Title: Ribosomal protein RPL18 (TGGT1_300000) in Toxoplasma gondii [A0A125YRB0]

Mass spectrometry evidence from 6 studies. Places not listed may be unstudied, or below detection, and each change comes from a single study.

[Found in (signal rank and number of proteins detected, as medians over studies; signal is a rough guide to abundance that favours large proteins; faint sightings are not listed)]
tachyzoites  #290 of 4400 (3 studies, 160 to 940)
cultured cells  #350 of 2600 (1 study)

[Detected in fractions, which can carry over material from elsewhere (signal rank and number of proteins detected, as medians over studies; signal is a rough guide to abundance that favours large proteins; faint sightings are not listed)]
tachyzoites, cytoskeleton  #150 of 980 (1 study)

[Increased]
cultured human cells | Toxoplasma gondii infection vs uninfected | quantified only in infected (n=6)